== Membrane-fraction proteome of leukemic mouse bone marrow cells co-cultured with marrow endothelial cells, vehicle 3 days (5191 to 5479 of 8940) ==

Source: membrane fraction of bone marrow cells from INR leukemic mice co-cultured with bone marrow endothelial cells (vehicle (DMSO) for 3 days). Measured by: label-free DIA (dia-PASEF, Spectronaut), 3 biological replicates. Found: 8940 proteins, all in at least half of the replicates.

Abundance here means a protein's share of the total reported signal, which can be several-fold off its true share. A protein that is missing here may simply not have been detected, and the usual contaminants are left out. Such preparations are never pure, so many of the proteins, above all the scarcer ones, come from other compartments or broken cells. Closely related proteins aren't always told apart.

Mtfp1: 15 ppm; Osbpl2: 15 ppm; Dtnbp1: 15 ppm; Chmp1b2: 15 ppm; Zmym2: 15 ppm; Tdrd7: 15 ppm; Gpr141: 15 ppm; Kif2a: 15 ppm; Rara: 15 ppm; Neo1: 15 ppm; Suds3: 15 ppm; Usp33: 15 ppm; Trip10: 15 ppm; Slc43a3: 15 ppm; Traf7: 15 ppm; Neu3: 15 ppm; Lrp12: 15 ppm; Fam120c: 15 ppm; Hps1: 15 ppm; Kank3: 15 ppm.
Rapgef2: 15 ppm; Fignl1: 15 ppm; Pin4: 15 ppm; Terf2: 15 ppm; Dpcd: 15 ppm; Zfand2b: 15 ppm; Alkbh1: 15 ppm; Klc2: 15 ppm; Oasl2: 15 ppm; Irf8: 15 ppm; Uqcc5: 15 ppm; Elmo2: 15 ppm; Fgl2: 15 ppm; Ube2s: 15 ppm; Rpa3: 15 ppm; Nifk: 15 ppm; Kdm6a: 15 ppm; Ptcd1: 15 ppm; Pbx2: 15 ppm; Gpr107: 15 ppm.
Stxbp1: 15 ppm; Dyrk1a: 15 ppm; Dmxl1: 15 ppm; Ssu72: 15 ppm; Usp34: 15 ppm; Dhx8: 15 ppm; Specc1: 15 ppm; Ube2w: 15 ppm; Fmc1: 15 ppm; Adgre1: 15 ppm; Cdk8: 15 ppm; Smc6: 15 ppm; Fbxo3: 15 ppm; Tlk2: 15 ppm; Kcnn4: 15 ppm; Setx: 15 ppm; B3gnt3: 15 ppm; Mrpl28: 15 ppm; Efcab14: 15 ppm; Klhl6: 15 ppm.
Sufu: 15 ppm; Mtmr2: 15 ppm; Mctp1: 15 ppm; Pi4kb: 15 ppm; Ubac1: 15 ppm; Nxn: 15 ppm; Sp1: 15 ppm; Gabarap: 15 ppm; Glul: 15 ppm; Psd4: 15 ppm; Ppp3r1: 15 ppm; Mnat1: 15 ppm; Ankrd27: 15 ppm; Prmt7: 15 ppm; Septin8: 15 ppm; Rnf128: 15 ppm; Pgm2l1: 15 ppm; Nsd2: 15 ppm; Ice1: 15 ppm; Sipa1l1: 15 ppm.
Specc1l: 15 ppm; Irak3: 15 ppm; Nufip2: 15 ppm; Zranb2: 15 ppm; Stat4: 15 ppm; B3galt4: 15 ppm; Adnp: 15 ppm; Hspbap1: 15 ppm; Map3k7: 15 ppm; Ifi203: 15 ppm; Smarcal1: 15 ppm; Sh2d3c: 15 ppm; Il1r2: 15 ppm; Eif3j1: 15 ppm; Nf1: 15 ppm; Rgs18: 15 ppm; Eef2kmt: 14 ppm; Heatr6: 14 ppm; Tubb3: 14 ppm; Polr1a: 14 ppm.
Renbp: 14 ppm; Atp6v1f: 14 ppm; Bace1: 14 ppm; Kif18b: 14 ppm; Micall2: 14 ppm; Evl: 14 ppm; Fpgs: 14 ppm; Gpkow: 14 ppm; Polr3f: 14 ppm; Nr2f2: 14 ppm; Inpp1: 14 ppm; Slc2a8: 14 ppm; Ano8: 14 ppm; Tmem231: 14 ppm; Tsc22d4: 14 ppm; Gria3: 14 ppm; Pag1: 14 ppm; Trmt1: 14 ppm; Rab37: 14 ppm; Slc25a44: 14 ppm.
Med16: 14 ppm; Cuta: 14 ppm; Ak6: 14 ppm; Mycbp: 14 ppm; Dnajb2: 14 ppm; Ip6k1: 14 ppm; Ints15: 14 ppm; Ccdc137: 14 ppm; Ulk2: 14 ppm; Chuk: 14 ppm; Mfsd6: 14 ppm; Clec6a: 14 ppm; Csnk1d: 14 ppm; Uncharacterized protein CXorf38 homolog (Q8C5K5): 14 ppm; Gls2: 14 ppm; Ntaq1: 14 ppm; Rap1gap2: 14 ppm; Thbs1: 14 ppm; Pih1d1: 14 ppm; Snx15: 14 ppm.
Gps2: 14 ppm; Mettl16: 14 ppm; Slc39a14: 14 ppm; Ccnl1: 14 ppm; Trim13: 14 ppm; Polr1e: 14 ppm; Morf4l1: 14 ppm; Slc66a3: 14 ppm; Znf608: 14 ppm; Vps37b: 14 ppm; Eif2d: 14 ppm; Kif22: 14 ppm; Pbx1: 14 ppm; Cdr2l: 14 ppm; Nagk: 14 ppm; Hmces: 14 ppm; Mecp2: 14 ppm; Atg4b: 14 ppm; Trafd1: 14 ppm; Agrn: 14 ppm.
Gga3: 14 ppm; Bcl7c: 14 ppm; Yes1: 14 ppm; Cks2: 14 ppm; Zdhhc18: 14 ppm; Ext1: 14 ppm; Gtpbp10: 14 ppm; Znf354c: 14 ppm; Zwilch: 14 ppm; Ngly1: 14 ppm; Tmem120b: 14 ppm; Mrps21: 14 ppm; Tnf: 14 ppm; Ubxn8: 14 ppm; Mrpl54: 14 ppm; E2f4: 14 ppm; Gpr180: 14 ppm; Rpl22l1: 14 ppm; Sh2d1b: 14 ppm; Yipf2: 14 ppm.
Atad2: 14 ppm; Bid: 14 ppm; Anapc10: 14 ppm; Arhgap10: 14 ppm; Pilrb2: 14 ppm; Slc41a1: 14 ppm; Fam171a2: 14 ppm; Rtf2: 14 ppm; Rabggtb: 14 ppm; Nf2: 14 ppm; Mfap1a/Mfap1b: 14 ppm; Smurf2: 14 ppm; Il6st: 14 ppm; Fam117a: 14 ppm; Gtf3c5: 14 ppm; Thada: 14 ppm; Pikfyve: 14 ppm; Vps13b: 14 ppm; Lrrc41: 14 ppm; Commd3: 14 ppm.
Pias1: 14 ppm; Kmt2b: 14 ppm; Cdc42bpb: 14 ppm; Tbc1d1: 14 ppm; UPF0688 protein C1orf174 homolog (Q80WR5): 14 ppm; Slit2: 14 ppm; Clec4d: 14 ppm; Fzd7: 14 ppm; Kctd5: 14 ppm; Twnk: 14 ppm; Cacul1: 14 ppm; Pin1: 14 ppm; Cox11: 14 ppm; Tmub1: 14 ppm; Arhgap31: 14 ppm; Cdkn1b: 14 ppm; Cbll1: 14 ppm; Slx9: 14 ppm; Mettl17: 14 ppm; Ndufb1: 14 ppm.
Ptprm: 14 ppm; Tnfrsf26: 14 ppm; Pde4d: 14 ppm; Tmed8: 14 ppm; Uhrf2: 14 ppm; Sdc1: 14 ppm; Cnnm4: 14 ppm; Bbc3: 14 ppm; Tmem238: 13 ppm; Cntrob: 13 ppm; Aldh1l1: 13 ppm; Lyrm7: 13 ppm; Snx19: 13 ppm; Ptprs: 13 ppm; Rprd2: 13 ppm; Pxmp4: 13 ppm; Sbno1: 13 ppm; Rps6kb2: 13 ppm; Khnyn: 13 ppm; Rnf121: 13 ppm.
Uckl1: 13 ppm; Akt2: 13 ppm; Ccdc9: 13 ppm; Hip1r: 13 ppm; Asf1a: 13 ppm; Ncoa3: 13 ppm; Nme7: 13 ppm; Card9: 13 ppm; Rbm28: 13 ppm; Tll1: 13 ppm; Smarcb1: 13 ppm; Dcaf10: 13 ppm; Smg9: 13 ppm; Dnmt3b: 13 ppm; Samd8: 13 ppm; Ddx24: 13 ppm; Paf1: 13 ppm; Setd1a: 13 ppm; Rad1: 13 ppm; Slc35a2: 13 ppm.
Coa8: 13 ppm; Epn2: 13 ppm; Olfm1: 13 ppm; Ralgapa1: 13 ppm; Podxl: 13 ppm; Tgtp2/Tgtp1: 13 ppm; Cd276: 13 ppm; Gfod1: 13 ppm; Egln3: 13 ppm; Lin37: 13 ppm; Fam91a1: 13 ppm; Mtf2: 13 ppm; Spns3: 13 ppm; Map3k4: 13 ppm; Tprg1l: 13 ppm; Brd9: 13 ppm; Atf7: 13 ppm; Tmem176a: 13 ppm; Telo2: 13 ppm; Synj2: 13 ppm.
Nras: 13 ppm; Ttc5: 13 ppm; Cd177: 13 ppm; Tubgcp4: 13 ppm; Itgb1bp1: 13 ppm; Pan2: 13 ppm; Nob1: 13 ppm; Iigp1: 13 ppm; Borcs6: 13 ppm.